== Homo sapiens RPS19 (Small ribosomal subunit protein eS19) (entries 1 to 259 of 1297) ==

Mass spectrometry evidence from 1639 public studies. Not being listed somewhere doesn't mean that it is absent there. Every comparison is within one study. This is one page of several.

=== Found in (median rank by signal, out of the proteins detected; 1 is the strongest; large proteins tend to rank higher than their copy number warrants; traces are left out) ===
  B-ALL cells — no. 8 of 1800 (1 study)
  OCI cells — no. 17 of 2900 (1 study)
  IMR-90 cells — no. 30 of 7500 (1 study)
  HEK293 Flp-In cells — no. 34 of 8400 (1 study)
  SK-MEL-147 cells — no. 37 of 8000 (1 study)
  Flp-In 293 cells — no. 37 of 7700 (1 study)
  SEM cells — no. 41 of 8100 (1 study)
  BLM cells — no. 44 of 7700 (1 study)
  lymphoma cell lines — no. 54 of 9100 (1 study)
  cholangiocytes — no. 50 of 7500 (1 study)
  ES-2 cells — no. 43 of 4800 (1 study)
  iPSC-derived cardiomyocyte differentiation culture — no. 48 of 4400 (1 study)
  telencephalic organoids — no. 60 of 5900 (1 study)
  NIH:OVCAR-3 cells — no. 55 of 4900 (1 study)
  astrocytes (Homo sapiens with Severe acute respiratory syndrome coronavirus 2) — no. 61 of 5600 (1 study)
  IGROV1 cells — no. 60 of 5200 (1 study)
  U1 cells (Homo sapiens with Human immunodeficiency virus 1) — no. 69 of 6400 (1 study)
  stem cell-derived islets — no. 60 of 4700 (1 study)
  hematopoietic stem cells — no. 52 of 3500 (1 study)
  astrocytes (Homo sapiens with Human immunodeficiency virus 1 with Severe acute respiratory syndrome coronavirus 2) — no. 66 of 5600 (1 study)
  pluripotent stem cells — no. 68 of 5600 (1 study)
  VL-17A cells — no. 71 of 6100 (1 study)
  EA.hy926 cells — no. 82 of 7900 (2 studies, 73 to 91)
  mobilized peripheral blood CD34+ cells — no. 87 of 8300 (1 study)
  CaOV3 cells — no. 68 of 5000 (1 study)
  OVSAHO cells — no. 69 of 5000 (1 study)
  1321N1 cells — no. 100 of 11000 (1 study)
  Huh7 cells (Homo sapiens with MERS coronavirus) — no. 84 of 6900 (1 study)
  MD55A3 cells — no. 90 of 7700 (1 study)
  KM12C cells — no. 87 of 6800 (1 study)
  leukemic stem/progenitor cells — no. 95 of 7800 (1 study)
  imBMEP-A cells — no. 64 of 3500 (1 study)
  neural stem cells — no. 99 of 8400 (2 studies, 55 to 140)
  low-grade serous ovarian carcinoma cell lines — no. 86 of 5500 (1 study)
  pericytes (Homo sapiens with Severe acute respiratory syndrome coronavirus 2) — no. 94 of 6500 (1 study)
  A375R cells — no. 88 of 5600 (1 study)
  KM12SM cells — no. 97 of 6700 (1 study)
  mammary xenograft tumor (Homo sapiens with Mus musculus) — no. 110 of 8100 (1 study)
  Huh7 cells (Homo sapiens with SARS coronavirus) — no. 96 of 6500 (1 study)
  Merkel cell carcinoma xenograft tumor (Homo sapiens with Mus musculus) — no. 120 of 11000 (1 study)
  SK-MEL-28 cells — no. 100 of 7000 (2 studies, 95 to 110)
  KURAMOCHI cells — no. 86 of 5100 (1 study)
  ChiPS4 cells — no. 76 of 3900 (1 study)
  teratoma — no. 72 of 3400 (1 study)
  WM239A cells — no. 100 of 7200 (1 study)
  CD4+ CAR-T cells — no. 90 of 5100 (1 study)
  LNCaP AI cells — no. 110 of 6700 (1 study)
  pericytes (Homo sapiens with Human immunodeficiency virus 1 with Severe acute respiratory syndrome coronavirus 2) — no. 100 of 6500 (1 study)
  A431 cells — no. 100 of 6200 (4 studies, 57 to 1000)
  aortic smooth muscle cells — no. 95 of 5300 (1 study)
  trophectoderm-like cells — no. 120 of 8600 (1 study)
  OMM2.5 cells — no. 78 of 3400 (1 study)
  LPS141 cells — no. 110 of 6600 (1 study)
  neural progenitor cells — no. 100 of 5700 (5 studies, 24 to 650)
  double-positive cells — no. 100 of 5800 (1 study)
  SK-MEL-2 cells — no. 120 of 6600 (1 study)
  exocrine pancreas — no. 110 of 5800 (2 studies, 46 to 170)
  HEL92.1.7 cells — no. 110 of 5800 (1 study)
  glioma stem cells — no. 120 of 7000 (3 studies, 120 to 310)
  SU-DIPGXIII cells — no. 75 of 2600 (1 study)
  HT-1080 cells — no. 110 of 5000 (5 studies, 76 to 210)
  SK-HEP-1 cells — no. 92 of 3600 (1 study)
  SD-1 cells — no. 120 of 5700 (1 study)
  H1299 cells — no. 130 of 7300 (3 studies, 120 to 190)
  iPSC-derived dopaminergic neurons — no. 150 of 8800 (1 study)
  SIG-M5 cells — no. 120 of 5800 (1 study)
  UT-7 cells — no. 120 of 5900 (1 study)
  neurons — no. 120 of 5800 (1 study)
  melanoma tumor — no. 86 of 2700 (1 study)
  MelJuSo cells — no. 120 of 5000 (2 studies, 92 to 140)
  MV4-11 cells — no. 130 of 6300 (6 studies, 30 to 190)
  SUM159PT cells — no. 130 of 5600 (6 studies, 71 to 380)
  tumor pericytes — no. 130 of 5600 (1 study)
  Huh7 cells — no. 140 of 6500 (14 studies, middle half 120 to 220)
  ACH-3P cells — no. 87 of 2600 (1 study)
  293T cells (Homo sapiens with Severe acute respiratory syndrome coronavirus 2) — no. 150 of 7600 (1 study)
  Jurkat cells — no. 120 of 5000 (20 studies, middle half 52 to 230)
  HT-29 cells — no. 150 of 7100 (6 studies, 78 to 340)
  SK-OV-3 cells — no. 100 of 3400 (6 studies, 34 to 450)
  EGI-1 cells — no. 130 of 5800 (1 study)
  RD cells — no. 150 of 7700 (2 studies, 140 to 170)
  HEK293A cells — no. 120 of 4400 (1 study)
  A2780 cells — no. 140 of 6100 (4 studies, 44 to 250)
  Ramos cells — no. 120 of 4500 (5 studies, 31 to 320)
  jejunal enteroids — no. 140 of 6700 (1 study)
  143B cells — no. 120 of 4500 (1 study)
  A375 cells — no. 130 of 5600 (16 studies, middle half 110 to 150)
  MM6 cells — no. 140 of 5900 (1 study)
  OCI-AML5 cells — no. 140 of 5900 (1 study)
  OCI-AML2 cells — no. 130 of 5200 (2 studies, 120 to 140)
  AC16 cells — no. 150 of 6500 (2 studies, 110 to 180)
  HUVEC — no. 140 of 6000 (7 studies, 61 to 410)
  T cells — no. 110 of 3700 (7 studies, 78 to 410)
  SKOV3-IP1 cells — no. 150 of 6300 (1 study)
  THP-1 cells — no. 120 of 4400 (19 studies, middle half 88 to 240)
  MOLM-13 cells — no. 130 of 4800 (4 studies, 100 to 550)
  JHOC-5 cells — no. 160 of 6900 (2 studies, 55 to 260)
  MEG-01 cells — no. 160 of 7300 (2 studies)
  T-REx-293 cells — no. 160 of 7100 (2 studies, 120 to 200)
  HepG2 cells — no. 140 of 5800 (21 studies, middle half 110 to 230)
  A549-ACE2 cells (Homo sapiens with Severe acute respiratory syndrome-related coronavirus) — no. 140 of 5700 (1 study)
  Burkitt lymphoma tumor — no. 130 of 4900 (1 study)
  hESC-derived organoids — no. 160 of 7200 (1 study)
  SNU-387 cells — no. 150 of 6300 (2 studies, 140 to 160)
  KM12 cells — no. 140 of 5500 (2 studies, 87 to 200)
  Mono-Mac-6 cells — no. 150 of 6000 (1 study)
  H9 embryonic stem cells — no. 130 of 4600 (1 study)
  NT2 cells — no. 150 of 6100 (2 studies, 120 to 180)
  RPMI-8226 cells — no. 140 of 4900 (3 studies, 82 to 370)
  LS174T cells — no. 130 of 4700 (2 studies, 130 to 140)
  SET-2 cells — no. 150 of 5900 (1 study)
  hCMEC/D3 cells — no. 150 of 5500 (2 studies, 110 to 180)
  dermal lymphatic endothelial cells — no. 130 of 4600 (1 study)
  A549 cells (Homo sapiens with Influenza A virus) — no. 170 of 7100 (4 studies, 93 to 260)
  SW480 cells — no. 160 of 6500 (9 studies, middle half 84 to 200)
  AMO-1 cells — no. 120 of 3900 (2 studies, 120 to 130)
  iPSC-derived cardiac cells — no. 160 of 6800 (1 study)
  SK-N-BE(2)-C cells — no. 140 of 4700 (1 study)
  mesenchymal stem cells — no. 140 of 4800 (4 studies, 94 to 270)
  induced pluripotent stem cells — no. 170 of 7000 (20 studies, middle half 82 to 310)
  LS180 cells — no. 210 of 11000 (1 study)
  breast cell lines — no. 98 of 2300 (1 study)
  brain endothelial cells — no. 190 of 8500 (1 study)
  RS4;11 cells — no. 160 of 5800 (1 study)
  RC-K8 cells — no. 180 of 7800 (1 study)
  H460 cells — no. 140 of 4800 (2 studies, 97 to 180)
  brain microvascular endothelial cells — no. 140 of 4900 (5 studies, 97 to 190)
  EOL-1 cells — no. 160 of 5900 (1 study)
  SKM-1 cells — no. 160 of 6000 (1 study)
  A549-ACE2 cells — no. 160 of 5700 (3 studies, 130 to 700)
  C3A cells — no. 120 of 3400 (1 study)
  chorionic villus — no. 54 of 680 (1 study)
  brain organoids (Homo sapiens with Oropouche virus) — no. 150 of 5200 (1 study)
  KGN cells — no. 130 of 4100 (3 studies, 72 to 290)
  DLD-1 cells — no. 130 of 3800 (9 studies, middle half 120 to 160)
  aortic endothelial cells — no. 170 of 6100 (2 studies, 140 to 190)
  PLB-985 cells — no. 160 of 5900 (1 study)
  H1975 cells — no. 120 of 3000 (1 study)
  iPSC-derived endothelial cells — no. 180 of 6700 (1 study)
  JSQ-3 cells — no. 120 of 3300 (1 study)
  HSMM-C3 cells — no. 140 of 4100 (1 study)
  PL-21 cells — no. 160 of 5700 (1 study)
  kidney endothelial cells — no. 200 of 8500 (1 study)
  SQ20B cells — no. 120 of 3200 (1 study)
  BT40 cells — no. 150 of 4600 (1 study)
  OCI-AML3 cells — no. 140 of 4300 (3 studies, 85 to 160)
  microglia — no. 190 of 7200 (1 study)
  U-937 cells — no. 160 of 4900 (7 studies, 38 to 300)
  HUVEC-CS cells — no. 170 of 5900 (1 study)
  A549-ACE2 cells (Homo sapiens with Severe acute respiratory syndrome coronavirus 2) — no. 170 of 5700 (3 studies, 150 to 760)
  KG-1 cells — no. 180 of 6000 (1 study)
  BJ-5ta cells — no. 180 of 6400 (1 study)
  AGS cells — no. 160 of 5300 (3 studies, 120 to 170)
  SK-MEL-239 cells — no. 160 of 4700 (1 study)
  pheochromocytoma cells — no. 140 of 3600 (1 study)
  induced hepatocytes — no. 180 of 5900 (1 study)
  lung endothelial cells — no. 210 of 8500 (1 study)
  SK-N-BE(2) cells — no. 190 of 6600 (2 studies, 53 to 320)
  HEK293 cells — no. 170 of 5500 (52 studies, middle half 120 to 260)
  CD4+CCR6+ T cells — no. 160 of 5000 (1 study)
  HMy2.C1R cells — no. 200 of 7700 (1 study)
  gastric cancer cell lines — no. 200 of 7500 (1 study)
  OECM-1 cells — no. 190 of 6700 (1 study)
  spleen — no. 130 of 3200 (1 study)
  H1792 cells — no. 130 of 2900 (1 study)
  RMG-1 cells — no. 120 of 2500 (1 study)
  OVCAR-3 cells — no. 200 of 7300 (3 studies, 96 to 970)
  ovarian tumor — no. 200 of 7300 (3 studies, 180 to 370)
  H4 cells — no. 170 of 5100 (1 study)
  hTERT RPE-1 cells — no. 200 of 7100 (3 studies, 120 to 330)
  CD34+ hematopoietic stem/progenitor cells — no. 200 of 7000 (1 study)
  BeWo b30 cells — no. 150 of 4000 (1 study)
  MUTZ-3 cells — no. 160 of 4200 (1 study)
  pancreas — no. 140 of 3600 (6 studies, 33 to 590)
  NCI-H2030 cells — no. 180 of 5600 (2 studies, 120 to 240)
  RH36 cells — no. 160 of 4300 (1 study)
  iPSC-derived midbrain dopaminergic neurons — no. 200 of 6800 (2 studies, 190 to 210)
  SW620 cells — no. 170 of 5000 (6 studies, 72 to 280)
  KG-1a cells — no. 190 of 6000 (1 study)
  A549 cells — no. 190 of 6200 (31 studies, middle half 120 to 360)
  Ewing sarcoma cells — no. 210 of 7300 (1 study)
  vertebra — no. 180 of 5700 (1 study)
  BEAS-2B cells — no. 120 of 2500 (3 studies, 73 to 590)
  SW1463 cells — no. 230 of 8600 (1 study)
  liver endothelial cells — no. 230 of 8400 (1 study)
  Expi293F cells — no. 140 of 3400 (1 study)
  astrocytes — no. 160 of 4000 (3 studies, 97 to 180)
  T24 cells — no. 160 of 4400 (4 studies, 160 to 640)
  blastocyst — no. 190 of 5800 (1 study)
  293T cells — no. 180 of 5400 (2 studies, 150 to 210)
  ME-1 cells — no. 190 of 5800 (1 study)
  QBI-293 cells — no. 210 of 7000 (1 study)
  rectal cancer — no. 160 of 4000 (1 study)
  pericytes — no. 200 of 6500 (1 study)
  lentoid bodies — no. 240 of 8700 (1 study)
  iPSC-derived cardiomyocytes — no. 140 of 3300 (7 studies, 98 to 480)
  RKO cells — no. 180 of 5200 (9 studies, middle half 130 to 230)
  H441 cells — no. 220 of 7600 (3 studies, 220 to 310)
  HAP1 cells — no. 210 of 7000 (12 studies, middle half 140 to 370)
  KCNR cells — no. 240 of 8700 (1 study)
  adipose-derived stem cells — no. 140 of 3100 (1 study)
  HEL cells — no. 190 of 5500 (1 study)
  A1847 cells — no. 170 of 4400 (1 study)
  embryonic stem cells — no. 220 of 7100 (6 studies, 62 to 540)
  LN-18 cells — no. 120 of 2300 (1 study)
  medulloblastoma tumor — no. 240 of 8300 (1 study)
  HD-MB03 cells — no. 170 of 4300 (2 studies, 160 to 180)
  NCI-H660 cells — no. 250 of 9500 (1 study)
  HPNE cells — no. 130 of 2600 (2 studies, 100 to 160)
  blood outgrowth endothelial cells — no. 240 of 8300 (1 study)
  lung adenocarcinoma cells — no. 200 of 5600 (3 studies, 100 to 410)
  CHLA-266 cells — no. 140 of 2700 (1 study)
  MFM223 and MDA-MB-231 cells — no. 220 of 6900 (1 study)
  MM.1S cells — no. 200 of 5600 (8 studies, middle half 150 to 260)
  HEK293T cells — no. 190 of 5100 (48 studies, middle half 120 to 260)
  SH-SY5Y cells — no. 220 of 7100 (16 studies, middle half 160 to 310)
  22Rv1 cells — no. 190 of 5100 (9 studies, middle half 96 to 240)
  K029A cells — no. 220 of 6600 (1 study)
  dermal fibroblasts — no. 200 of 5300 (10 studies, middle half 170 to 240)
  JeKo-1 cells — no. 200 of 5500 (1 study)
  HCT116 cells — no. 190 of 5100 (34 studies, middle half 130 to 320)
  NCI-H23 cells — no. 200 of 5400 (2 studies, 110 to 290)
  CD8+ CAR-T cells — no. 220 of 6400 (1 study)
  outer foreskin — no. 67 of 600 (1 study)
  MOLT-16 cells — no. 160 of 3400 (1 study)
  SaOS-2 cells — no. 230 of 7000 (1 study)
  HFF-1 cells — no. 190 of 4700 (4 studies, 95 to 220)
  esophageal epithelium — no. 140 of 2500 (1 study)
  HBEC3-KT cells — no. 190 of 4600 (1 study)
  MDA-MB-436 cells — no. 110 of 1600 (1 study)
  SK-BR-3 cells — no. 210 of 5600 (3 studies, 160 to 540)
  OPM-2 cells — no. 250 of 8100 (1 study)
  Mast97 cells — no. 260 of 8700 (1 study)
  MAST109 cells — no. 260 of 8700 (1 study)
  fibroblasts — no. 210 of 5700 (6 studies, 120 to 450)
  DAOY cells — no. 220 of 5900 (2 studies, 180 to 250)
  stratum corneum — no. 170 of 3500 (1 study)
  T47D cells — no. 180 of 4300 (8 studies, middle half 170 to 280)
  luminal progenitor cells — no. 210 of 5800 (1 study)
  cultured cancer cells — no. 260 of 8300 (1 study)
  HMC3 cells — no. 250 of 8100 (2 studies, 190 to 310)
  OKF6/TERT1 cells — no. 180 of 4100 (1 study)
  MOLT-4 cells — no. 210 of 5600 (2 studies, 200 to 220)
  Ishikawa cells — no. 210 of 5400 (2 studies, 180 to 230)
  D283 Med cells — no. 280 of 9600 (1 study)
  A549 cells (Homo sapiens with Simian adenovirus Y25 with Severe acute respiratory syndrome coronavirus 2) — no. 230 of 6400 (1 study)
  head and neck squamous cell carcinoma tumor — no. 270 of 9200 (1 study)
  cancer-associated fibroblasts — no. 230 of 6700 (2 studies, 220 to 240)
  skin-derived mast cells — no. 180 of 4100 (1 study)
  BE(2)-C cells — no. 210 of 5400 (2 studies, 180 to 240)
  gingival epithelial cells — no. 96 of 1100 (1 study)
  Huh7 xenograft tumor (Homo sapiens with Mus musculus) — no. 190 of 4400 (1 study)
  Kasumi-1 cells — no. 190 of 4500 (3 studies, 110 to 530)
  N/TERT keratinocytes — no. 200 of 4700 (1 study)
  SeAx cells — no. 170 of 3500 (1 study)
  Huh7 cells (Homo sapiens with Severe acute respiratory syndrome coronavirus 2) — no. 220 of 5900 (2 studies, 200 to 240)
  U251 cells — no. 210 of 5400 (3 studies, 150 to 480)
  mesangial cells — no. 240 of 6800 (1 study)
  oral squamous cell carcinoma — no. 200 of 4600 (1 study)